ppp2r1bb (Protein phosphatase 2 (Formerly 2A), regulatory subunit A, beta isoform) in Danio rerio

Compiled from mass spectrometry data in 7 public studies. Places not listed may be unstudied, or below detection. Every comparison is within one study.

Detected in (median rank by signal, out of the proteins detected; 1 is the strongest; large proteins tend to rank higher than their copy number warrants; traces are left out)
- embryo  #290 of 3800 (1 study)
- PAC2 cells  #920 of 6400 (1 study)
- ventricle  #1100 of 5000 (1 study)
- eye  #810 of 2700 (1 study)
- atrium  #1200 of 5300 (1 study)
- liver  #1700 of 5200 (1 study)
- endothelial cells  #1100 of 2000 (1 study)
- sperm  #2000 of 4700 (1 study)

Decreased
- day 28 (late stationary phase) vs day 4 (early exponential phase) — zebrafish PAC2 embryonic cell line cultured cells — 1.6x (n=3)